== GSTP1, Glutathione S-transferase pi 1, Chlorocebus sabaeus ==

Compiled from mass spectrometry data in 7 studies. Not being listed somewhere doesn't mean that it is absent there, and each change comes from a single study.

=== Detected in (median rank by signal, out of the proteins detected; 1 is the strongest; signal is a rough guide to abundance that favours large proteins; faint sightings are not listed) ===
- COS-7 cells: rank 130 of 7900 (1 study)
- Vero E6 cells (Chlorocebus sabaeus with Severe acute respiratory syndrome coronavirus 2): rank 81 of 2900 (6 studies, 65 to 760)
- Vero E6 cells: rank 560 of 5100 (2 studies, 84 to 1000)